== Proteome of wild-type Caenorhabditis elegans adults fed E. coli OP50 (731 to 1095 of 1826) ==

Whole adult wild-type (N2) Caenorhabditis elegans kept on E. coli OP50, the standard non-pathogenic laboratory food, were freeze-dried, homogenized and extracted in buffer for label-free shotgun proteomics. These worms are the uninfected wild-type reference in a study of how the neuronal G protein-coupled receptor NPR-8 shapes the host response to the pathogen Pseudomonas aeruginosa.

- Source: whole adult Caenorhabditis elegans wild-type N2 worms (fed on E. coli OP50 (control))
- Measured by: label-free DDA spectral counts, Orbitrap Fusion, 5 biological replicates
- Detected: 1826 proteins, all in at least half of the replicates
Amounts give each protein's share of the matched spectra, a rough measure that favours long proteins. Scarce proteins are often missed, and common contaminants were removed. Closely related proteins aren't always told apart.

Gene name	Description	Amount (%)	Detected in
tba-4	Tubulin alpha chain	0.03	5/5
dlc-1	Dynein light chain 1, cytoplasmic	0.03	5/5
rab-1	Rab-1	0.029	5/5
fkb-1	Peptidyl-prolyl cis-trans isomerase	0.029	5/5
ttr-36	Transthyretin-like family protein	0.029	5/5
CELE_F55B11.3	DUF19 domain-containing protein	0.029	5/5
pqn-27	PQN-27, isoform a	0.029	5/5
rhi-1	Probable rho GDP-dissociation inhibitor	0.029	5/5
rpa-2	Replication protein A C-terminal domain-containing protein	0.029	5/5
mup-2	Troponin T	0.029	5/5
pbs-1	Proteasome subunit beta type	0.029	5/5
rps-25	Small ribosomal subunit protein eS25	0.029	5/5
gyg-2	glycogenin glucosyltransferase	0.029	5/5
eif-3.K	Eukaryotic translation initiation factor 3 subunit K	0.029	5/5
rpl-23A.2	Large ribosomal subunit protein uL23B	0.029	5/5
sur-5	Acetoacetyl-CoA synthetase	0.029	5/5
CELE_Y47G6A.33	C6 domain-containing protein	0.029	5/5
snr-7	Probable small nuclear ribonucleoprotein G	0.029	5/5
K12H4.7	Putative serine protease K12H4.7	0.029	5/5
ctsa-1.2	Serine carboxypeptidase ctsa-1.2	0.029	5/5
tag-273	TAG-273, isoform e	0.029	5/5
snr-2	Probable small nuclear ribonucleoprotein-associated protein B	0.029	5/5
CELE_F59B1.2	Secreted protein	0.029	5/5
tfg-1	Protein tfg-1	0.029	5/5
rmd-1	Regulator of microtubule dynamics protein 1	0.029	5/5
CELE_Y69E1A.5	Phosphatidylethanolamine-binding protein	0.029	5/5
ubxn-3	UBX domain-containing protein 3	0.028	5/5
aprt-1	Adenine phosphoribosyltransferase	0.028	5/5
ddx-17	DDX-17, isoform a	0.028	5/5
C17F4.7	MD-2-related lipid-recognition domain-containing protein	0.027	5/5
ebp-2	Calponin homology domain-containing protein	0.027	5/5
gst-5	Probable glutathione S-transferase 5	0.027	5/5
swm-1	Serine protease inhibitor swm-1	0.027	5/5
aagr-2	P-type domain-containing protein	0.027	5/5
CELE_F49E2.5	F49E2.5, isoform a	0.027	5/5
CELE_Y105C5B.5	Y105C5B.5, isoform a	0.027	5/5
CELE_ZK1307.8	Glucosidase 2 subunit beta	0.027	5/5
cysl-3	Cysteine synthase 3	0.027	5/5
egl-4	cGMP-dependent protein kinase egl-4	0.027	5/5
cpr-9	Peptidase C1A papain C-terminal domain-containing protein	0.027	5/5
rab-11.1	Ras-related protein rab-11.1	0.027	5/5
eif-3.I	Eukaryotic translation initiation factor 3 subunit I	0.027	5/5
gcs-1	Glutamate--cysteine ligase	0.027	5/5
F40A3.3	Phosphatidylethanolamine-binding protein homolog F40A3.3	0.027	5/5
CELE_Y71G12B.6	Y71G12B.6, isoform a	0.027	5/5
nucl-1	Nucleolin homolog 1	0.027	5/5
hrpk-1	Heterogeneous nuclear ribonucleoprotein K homolog	0.027	5/5
djr-1.1	Glutathione-independent glyoxalase DJR-1.1	0.027	5/5
srpa-68	Signal recognition particle subunit SRP68	0.027	5/5
mlp-1	MLP-1, isoform b	0.027	5/5
teg-4	Splicing factor 3B subunit 3	0.027	5/5
csn-4	COP9 signalosome complex subunit 4	0.027	5/5
CELE_Y50D4B.4		0.027	5/5
CELE_K11D12.13	BPTI/Kunitz inhibitor domain-containing protein	0.027	5/5
let-418	Protein let-418	0.027	5/5
CELE_F52B5.2	Protein kinase domain-containing protein	0.027	5/5
acbp-3	Acyl-CoA-binding protein homolog 3	0.027	5/5
alh-13	Probable delta-1-pyrroline-5-carboxylate synthase	0.027	5/5
CELE_Y71G12B.10	hydroxymethylglutaryl-CoA lyase	0.027	5/5
rips-1	Methyltransferase domain-containing protein	0.026	5/5
nkat-3	Kynurenine--oxoglutarate transaminase	0.026	5/5
mcm-6	DNA replication licensing factor mcm-6	0.026	5/5
vps-4	vesicle-fusing ATPase	0.026	5/5
clic-1	Clathrin light chain	0.026	5/5
perm-4	PERMeable eggshell	0.026	5/5
tba-7	Tubulin alpha chain	0.026	5/5
CELE_F53H4.2	DUF19 domain-containing protein	0.026	5/5
cpn-4	Calponin-homology (CH) domain-containing protein	0.026	5/5
dkc-1	Putative H/ACA ribonucleoprotein complex subunit 4	0.025	5/5
pfn-3	Profilin-3	0.025	5/5
dnj-12	DNaJ domain (Prokaryotic heat shock protein)	0.025	5/5
lin-53	Probable histone-binding protein lin-53	0.025	5/5
dao-3	C-1-tetrahydrofolate synthase, cytoplasmic	0.025	5/5
hsr-9	Protein hsr-9	0.025	5/5
larp-1	La-related protein 1	0.025	5/5
srpa-72	Signal recognition particle subunit SRP72	0.025	5/5
arx-1	Actin-related protein 3	0.025	5/5
emb-5	Suppressor of Ty 6 homolog	0.024	5/5
CELE_M106.3	Prostaglandin reductase 2	0.024	5/5
snrp-200	U5 small nuclear ribonucleoprotein 200 kDa helicase	0.024	5/5
ZK1073.1	Uncharacterized protein ZK1073.1	0.024	5/5
psme-3	Proteasome activator complex subunit 3	0.024	5/5
F13E6.1	Uncharacterized protein F13E6.1	0.024	5/5
CELE_K03E5.2	K03E5.2, isoform a	0.024	5/5
ilys-3	Invertebrate-type lysozyme 3	0.024	5/5
C51E3.9	Methyltransf_11 domain-containing protein	0.024	5/5
asp-5	Peptidase A1 domain-containing protein	0.024	5/5
tcer-1	TCER-1, isoform a	0.024	5/5
tsfm-1	Elongation factor Ts, mitochondrial	0.024	5/5
eif-6	Eukaryotic translation initiation factor 6	0.024	5/5
ule-3	Uterine Lumin Expressed/locailized	0.024	5/5
dsc-4	Microsomal triglyceride transfer protein homolog	0.024	5/5
tppp-1	Tubulin polymerization-promoting protein homolog	0.024	5/5
lcmt-1	Leucine carboxyl methyltransferase 1	0.024	5/5
klc-2	Kinesin light chain	0.024	5/5
lbp-3	Fatty acid-binding protein homolog 3	0.024	5/5
swsn-1	SWI/SNF complex subunit SMARCC2	0.024	5/5
F52B11.2	Probable phosphomannomutase	0.024	5/5
mpst-3	MPST-3, isoform b	0.024	5/5
ddx-19	DDX-19, isoform a	0.024	5/5
lst-3	LST-3, isoform c	0.024	5/5
tag-225	Putative metalloproteinase inhibitor tag-225	0.024	5/5
ZK673.2	Probable adenylate kinase isoenzyme ZK673.2	0.024	5/5
CELE_F21D5.7	Signal recognition particle 54 kDa protein	0.023	5/5
dyci-1	WD_REPEATS_REGION domain-containing protein	0.023	5/5
cdap-2	SH3 domain-containing protein	0.023	5/5
let-630	Small ribosomal subunit protein mS39	0.023	5/5
CELE_H06H21.8	H06H21.8, isoform b	0.023	5/5
F09B12.3	Putative phospholipase B-like 2	0.023	5/5
skr-3	Skp1-related protein	0.023	5/5
nfs-1	cysteine desulfurase	0.023	5/5
mog-2	Probable U2 small nuclear ribonucleoprotein A'	0.022	5/5
metl-1	tRNA (guanine-N(7)-)-methyltransferase	0.022	5/5
kola-4	VWFA domain-containing protein	0.022	5/5
dap-1	Mammalian cell Death Associated Protein related	0.022	5/5
cuc-1	Copper transport protein ATOX1	0.022	5/5
ruvb-1	RuvB-like 1	0.022	5/5
C27H6.8	MYG1 protein C27H6.8	0.022	5/5
C14B9.2	Probable protein disulfide-isomerase A4	0.022	5/5
ttr-31	Transthyretin-like family protein	0.022	5/5
C30G12.2	DeHydrogenases, Short chain	0.022	5/5
pgl-3	Guanyl-specific ribonuclease pgl-3	0.022	5/5
dss-1	Probable 26S proteasome complex subunit dss-1	0.022	5/5
mai-2	ATPase inhibitor mai-2, mitochondrial	0.022	5/5
tin-13	Mitochondrial import inner membrane translocase subunit tim-13	0.022	5/5
pph-5	Serine/threonine-protein phosphatase 5	0.022	5/5
sec-24.2	Yeast SEC homolog	0.022	5/5
cpi-2	Cystatin cpi-2	0.022	5/5
smo-1	Small ubiquitin-related modifier	0.022	5/5
CELE_T08G11.1	T08G11.1, isoform a	0.022	5/5
spp-10	SPP-10, isoform b	0.022	5/5
nubp-1	Cytosolic Fe-S cluster assembly factor NUBP1 homolog	0.022	5/5
spr-2	Suppressor of presenilin-2	0.021	5/5
dyn-1	Dynamin	0.021	5/5
CELE_T05H10.1	Ubiquitin carboxyl-terminal hydrolase	0.021	5/5
hmg-1.1	HMG box domain-containing protein	0.021	5/5
rpb-5	DNA-directed RNA polymerases I, II, and III subunit RPABC1	0.021	5/5
CELE_W05H9.1	W05H9.1, isoform a	0.021	5/5
arx-7	Actin-related protein 2/3 complex subunit 5	0.021	5/5
Y52B11A.8	Phospholipase A2-like protein Y52B11A.8	0.021	5/5
CELE_F17A9.4	NADH:flavin oxidoreductase/NADH oxidase N-terminal domain-containing protein	0.021	5/5
ppw-2	Piwi-like protein	0.021	5/5
ddx-15	Pre-mRNA-splicing factor ATP-dependent RNA helicase ddx-15	0.021	5/5
drp-1	Dynamin-1-like protein drp-1	0.021	5/5
ztf-7	Zinc finger protein ztf-7	0.021	5/5
gst-42	Probable maleylacetoacetate isomerase	0.021	5/5
pfd-4	Probable prefoldin subunit 4	0.021	5/5
CELE_E04F6.9	Periplasmic protein	0.021	5/5
snr-1	Small nuclear ribonucleoprotein Sm D3	0.021	5/5
hcf-1	Host cell factor homolog hcf-1	0.021	5/5
CELE_D1054.8	DeHydrogenases, Short chain	0.021	5/5
ruvb-2	RuvB-like 2	0.021	5/5
CELE_Y38E10A.22	Y38E10A.22, isoform a	0.021	5/5
dnj-13	DnaJ homolog subfamily B member 13	0.021	5/5
elb-1	RNA polymerase II transcription factor SIII p18 subunit	0.021	5/5
wago-4	Argonaute protein wago-4	0.021	5/5
glb-1	Globin-like protein	0.021	5/5
ubxn-2	UBX domain-containing protein 2	0.021	5/5
gyg-1	Glycogenin-1	0.021	5/5
hsp-25	HSP-25, isoform a	0.021	5/5
dnj-11	DnaJ homolog subfamily C member 2	0.021	5/5
cest-33	Esterase cest-33	0.021	5/5
pho-14	Histidine acid phosphatase	0.021	5/5
pid-3	Protein pid-3	0.021	5/5
rpl-36A	Large ribosomal subunit protein eL42	0.021	5/5
ecps-1	Proteasome component Ecm29 N-terminal domain-containing protein	0.021	5/5
cpg-1	Chondroitin proteoglycan 1	0.021	5/5
ucr-1	Cytochrome b-c1 complex subunit 1, mitochondrial	0.021	5/5
hda-1	Histone deacetylase 1	0.021	5/5
F33H2.3	Acidic leucine-rich nuclear phosphoprotein 32-related protein 1	0.021	5/5
ddp-1	Mitochondrial import inner membrane translocase subunit Tim8	0.021	5/5
csn-2	COP9 signalosome complex subunit 2	0.021	5/5
glh-4	ATP-dependent RNA helicase glh-4	0.021	5/5
hgo-1	Homogentisate 1,2-dioxygenase	0.02	5/5
asna-1	ATPase asna-1	0.02	5/5
CELE_T24H7.2	Hypoxia up-regulated protein 1	0.02	5/5
F10G2.1	UPF0376 protein F10G2.1	0.02	5/5
eif-2A	Eukaryotic translation initiation factor 2A	0.019	5/5
spig-15	Acyl carrier protein	0.019	5/5
CELE_ZC373.2	Secreted protein	0.019	5/5
snu-13	Small nuclear ribonucleoprotein associated homolog 13	0.019	5/5
lsm-8	U6 snRNA-associated Sm-like protein LSm8	0.019	5/5
F09E5.8	Pyridoxal phosphate homeostasis protein	0.019	5/5
gcsh-1	Glycine cleavage system H protein	0.019	5/5
try-14	Peptidase S1 domain-containing protein	0.019	5/5
rpl-31	Large ribosomal subunit protein eL31	0.019	5/5
CELE_T23E7.2	T23E7.2, isoform a	0.019	5/5
bpnt-1	3'(2'),5'-bisphosphate nucleotidase 1	0.019	5/5
R12E2.11	Orotate phosphoribosyltransferase	0.019	5/5
sup-26	RRM domain-containing protein	0.019	5/5
cap-1	F-actin-capping protein subunit alpha	0.019	5/5
upp-1	Uridine and thymidine phosphorylase	0.019	5/5
dhs-14	DeHydrogenases, Short chain	0.019	5/5
CELE_Y116A8C.27	Y116A8C.27, isoform a	0.019	5/5
tmyb-1	TOM1-like protein 2	0.019	5/5
grd-3	Ground-like domain-containing protein	0.019	5/5
hacd-1	3-hydroxyacyl-CoA dehydrogenase	0.019	5/5
atp-4	ATP synthase-coupling factor 6, mitochondrial	0.019	5/5
nlt-1	Non-specific lipid-transfer protein-like 1	0.019	5/5
CELE_T14G8.3	T14G8.3, isoform a	0.019	5/5
lec-6	Galectin	0.019	5/5
gst-27	glutathione transferase	0.019	5/5
pfd-1	Probable prefoldin subunit 1	0.019	5/5
CELE_F32D8.12	D-lactate dehydrogenase (cytochrome)	0.019	5/5
snr-3	Probable small nuclear ribonucleoprotein Sm D1	0.019	5/5
ama-1	DNA-directed RNA polymerase II subunit RPB1	0.019	5/5
klo-1	Glycoside hydrolase family 1 protein	0.019	5/5
CELE_F21C10.9	N-acetyltransferase domain-containing protein	0.019	5/5
CELE_F53F1.3	NADP-dependent oxidoreductase domain-containing protein	0.019	5/5
ife-1	Eukaryotic translation initiation factor 4E-1	0.019	5/5
tax-6	Serine/threonine-protein phosphatase 2B catalytic subunit	0.019	5/5
ubxn-6	UBX domain-containing protein 6	0.019	5/5
lbp-5	Fatty acid-binding protein homolog 5	0.019	5/5
gln-6	glutamine synthetase	0.019	5/5
noah-1	NOmpA Homolog (Drosophila nompA: no mechanoreceptor potential A)	0.019	5/5
ufd-1	Ubiquitin fusion degradation protein 1 homolog	0.019	5/5
zwl-1	Protein zwilch homolog	0.019	5/5
aly-3	ALY-3, isoform a	0.019	5/5
C32D5.8	protein-disulfide reductase	0.019	5/5
mec-7	Tubulin beta-1 chain	0.019	5/5
gut-2	GUT-2, isoform a	0.019	5/5
dpf-3	DPF-3, isoform a	0.019	5/5
cope-1	Coatomer subunit epsilon	0.019	5/5
ZK550.6	Probable phytanoyl-CoA dioxygenase	0.019	4/5
epi-1	Laminin-like protein epi-1	0.019	5/5
gpd-4	Glyceraldehyde-3-phosphate dehydrogenase 4	0.019	5/5
dhs-21	L-xylulose reductase	0.018	5/5
mtr-4	mRNA transport homolog 4	0.018	5/5
vps-32.1	Charged multivesicular body protein 4b	0.018	5/5
fau-1	Ubiquitin-like domain-containing protein	0.018	5/5
marb-1	Isochorismatase domain-containing protein 1	0.018	5/5
skr-7	Skp1-related protein	0.018	5/5
hint-1	Histidine triad nucleotide-binding protein 1	0.018	5/5
cyn-1	Peptidyl-prolyl cis-trans isomerase 1	0.018	5/5
CELE_R151.7	R151.7, isoform a	0.018	5/5
mmaa-1	Methylmalonic aciduria type A homolog, mitochondrial	0.018	5/5
lonp-1	Lon protease homolog, mitochondrial	0.018	5/5
lbp-7	Fatty acid-binding protein homolog 7	0.018	5/5
CELE_ZK909.3	Guanosine-3',5'-bis(diphosphate) 3'-pyrophosphohydrolase MESH1	0.018	5/5
fntb-1	Protein farnesyltransferase subunit beta	0.018	5/5
CELE_K11D12.7	BPTI/Kunitz inhibitor domain-containing protein	0.018	5/5
cdd-2	Cytidine deaminase	0.018	5/5
lsm-7	U6 snRNA-associated Sm-like protein LSm7	0.018	5/5
hsb-1	Heat shock factor-binding protein 1	0.018	5/5
txdc-9	Thioredoxin domain-containing protein 9	0.018	5/5
CELE_D1086.3	T20D4.11-like domain-containing protein	0.018	5/5
pfas-1	Probable phosphoribosylformylglycinamidine synthase	0.018	5/5
heh-1	Putative protein heh-1	0.018	5/5
zyx-1	Zyxin	0.018	5/5
cdk-1	Cyclin-dependent kinase 1	0.018	5/5
ule-5	Uterine Lumin Expressed/locailized	0.018	5/5
osm-11	Notch ligand osm-11	0.018	5/5
lbp-1	Fatty acid-binding protein homolog 1	0.018	5/5
elc-1	Elongin-C	0.018	5/5
ssp-9	Sperm-specific class P protein 9/11	0.017	5/5
CELE_T02D1.8	DUF4440 domain-containing protein	0.017	5/5
myo-1	Myosin-1	0.017	5/5
sar-1	Small COPII coat GTPase SAR1	0.017	5/5
cap-2	F-actin-capping protein subunit beta	0.017	5/5
CELE_T07D3.9	T07D3.9, isoform a	0.017	5/5
Y45F10C.4	UPF0375 protein Y45F10C.4	0.017	5/5
CELE_R04B5.5	Sorbitol dehydrogenase	0.017	5/5
spc-1	Spectrin alpha chain	0.017	5/5
cyn-15	peptidylprolyl isomerase	0.017	5/5
apa-2	AP-2 complex subunit alpha	0.017	5/5
mce-1	Methylmalonyl-CoA epimerase, mitochondrial	0.017	5/5
ran-2	Ran GTPase-activating protein 2	0.017	5/5
ben-1	Tubulin beta chain	0.017	5/5
skr-4	Skp1-related protein	0.017	5/5
ZC412.3	Uncharacterized protein ZC412.3	0.017	5/5
CELE_F40F8.5	Secreted protein	0.017	5/5
CELE_D1086.6	DUF19 domain-containing protein	0.017	5/5
Y53F4B.39	Beta-lactamase-like protein 2 homolog	0.017	5/5
npl-4.2	Nuclear protein localization protein 4 homolog 2	0.017	5/5
spp-2	Saposin B-type domain-containing protein	0.017	5/5
CELE_F56F11.4	F56F11.4, isoform b	0.017	5/5
CELE_T24C12.3	Carbohydrate kinase PfkB domain-containing protein	0.017	5/5
CELE_F35G12.12	26S proteasome non-ATPase regulatory subunit 5	0.016	5/5
snx-3	Sorting nexin-3	0.016	5/5
CELE_T12D8.10	BolA family protein	0.016	5/5
C18B2.5	C18B2.5, isoform b	0.016	5/5
snx-6	SNX-6, isoform a	0.016	5/5
txdc-12.1	Thioredoxin domain-containing protein	0.016	5/5
gpx-2	Glutathione peroxidase 2	0.016	5/5
rab-5	small monomeric GTPase	0.016	5/5
czw-1	Centromere/kinetochore protein zw10 homolog	0.016	5/5
csn-3	COP9 signalosome complex subunit 3	0.016	5/5
ssq-4	Sperm-Specific family, class Q	0.016	5/5
dbn-1	DreBriN 1/DreBriN-like (Where Drebrin is from Developmentally REgulated BRaIN protein) family homolog	0.016	5/5
uggt-1	UDP-Glucose Glycoprotein glucosylTransferase	0.016	5/5
glrx-5	Glutaredoxin-related protein 5, mitochondrial	0.016	5/5
cht-3	Chitinase-like protein C25A8.4	0.016	5/5
nspg-10	Secreted protein	0.016	5/5
CELE_F39H2.3	Aminomethyltransferase folate-binding domain-containing protein	0.016	5/5
CELE_F48E8.3	fumarate reductase (NADH)	0.016	5/5
pqn-87	MATH domain-containing protein	0.016	5/5
mlc-4	Myosin regulatory light chain	0.016	5/5
aak-2	5'-AMP-activated protein kinase catalytic subunit alpha-2	0.016	5/5
unc-57	Endophilin-A homolog	0.016	5/5
pfn-2	Profilin-2	0.016	5/5
hex-1	Beta-hexosaminidase A	0.016	5/5
rod-1	Kinetochore-associated protein rod-1	0.016	5/5
mrps-27	Ig-like domain-containing protein	0.016	5/5
mrps-2	Small ribosomal subunit protein uS2m	0.016	5/5
C01F1.3	C01F1.3, isoform a	0.016	5/5
rho-1	Ras-like GTP-binding protein rhoA	0.016	5/5
C08F11.12	UPF0375 protein C08F11.12	0.016	5/5
tbcb-1	Tubulin-specific chaperone B	0.016	5/5
snr-4	Probable small nuclear ribonucleoprotein Sm D2	0.016	5/5
C01G10.9	Methylthioribose-1-phosphate isomerase	0.016	5/5
CELE_Y25C1A.13	Delta(3,5)-Delta(2,4)-dienoyl-CoA isomerase, mitochondrial	0.016	5/5
ahsa-1	Activator of Hsp90 ATPase AHSA1-like N-terminal domain-containing protein	0.016	5/5
lgmn-1	legumain	0.016	5/5
F25B5.6	Putative folylpolyglutamate synthase	0.016	5/5
CELE_F19B6.1	Uridine kinase	0.016	5/5
CELE_T24B8.3	T24B8.3, isoform a	0.016	5/5
hecd-1	E3 ubiquitin-protein ligase hecd-1	0.016	4/5
vbh-1	VBH-1, isoform b	0.016	5/5
alp-1	PDZ and LIM domain protein Zasp	0.016	5/5
CELE_Y54H5A.2	Protein HGH1 homolog	0.016	5/5
CELE_W03F11.1	W03F11.1, isoform a	0.016	5/5
ned-8	Ubiquitin-like protein NEDD8	0.016	5/5
amph-1	Amphiphysin	0.016	5/5
ttr-35	Transthyretin-like family protein	0.015	5/5
sds-22	Protein phosphatase 1 regulatory subunit SDS22 homolog	0.015	5/5
dhs-13	DeHydrogenases, Short chain	0.015	5/5
dcn-1	Defective in cullin neddylation protein 1	0.015	5/5
mek-1	Dual specificity mitogen-activated protein kinase kinase mek-1	0.015	5/5
ttr-41	Transthyretin-like family protein	0.015	5/5
bag-1	BAG family molecular chaperone regulator 1	0.015	5/5
CELE_F25G6.9	Signal recognition particle 14 kDa protein	0.015	5/5
CELE_F21C10.10	3-hydroxyacyl-CoA dehydrogenase NAD binding domain-containing protein	0.015	5/5
ife-2	Eukaryotic translation initiation factor 4E-2	0.014	5/5
imph-1	K Homology domain-containing protein	0.014	5/5
CELE_T28D6.6	T28D6.6, isoform a	0.014	5/5
sahd-1	Deoxynucleoside triphosphate triphosphohydrolase sahd-1	0.014	5/5
ddo-2	D-aspartate oxidase 2	0.014	5/5
F27D4.4	Zinc finger CCCH domain-containing protein 15 homolog	0.014	5/5
rps-29	Small ribosomal subunit protein uS14	0.014	5/5
CELE_R102.2	DUF4440 domain-containing protein	0.014	5/5
atp-3	Oligomycin sensitivity conferral protein	0.014	5/5
zyg-9	Zygote defective protein 9	0.014	5/5
C39E9.8	DUF19 domain-containing protein	0.014	5/5
csn-6	COP9 signalosome complex subunit 6	0.014	5/5
CELE_ZK1098.11	Protein NATD1	0.014	5/5
asb-2	ATP synthase F(0) complex subunit B2, mitochondrial	0.014	5/5
ufm-1	Ubiquitin-fold modifier 1	0.014	5/5
tbca-1	Tubulin-specific chaperone A	0.014	5/5
nsph-4.2	Nematode Specific Peptide family	0.014	5/5
fipr-21	FIP (Fungus-Induced Protein) Related	0.014	5/5
istr-1	ISTR-1, isoform a	0.014	5/5
plk-1	Serine/threonine-protein kinase plk-1	0.014	5/5
spig-20	Neuropeptide-Like Protein	0.014	5/5
CELE_W04G3.5	W04G3.5, isoform b	0.014	5/5
spt-16	FACT complex subunit spt-16	0.014	5/5
cfim-1	Cleavage and polyadenylation specificity factor subunit 5	0.014	5/5
CELE_R09H10.5	EGF-like domain-containing protein	0.014	5/5
Y47D3A.21	Density-regulated protein homolog	0.014	5/5
unc-85	Probable histone chaperone asf-1	0.014	5/5
cyn-6	Peptidyl-prolyl cis-trans isomerase 6	0.014	5/5
CELE_Y54E10A.6	B3/B4 tRNA-binding domain-containing protein	0.014	5/5
gln-5	glutamine synthetase	0.014	5/5
cpr-5	Cathepsin B-like cysteine proteinase 5	0.014	5/5
CELE_T12A2.1		0.014	5/5
nuo-5	NUO-5, isoform a	0.014	5/5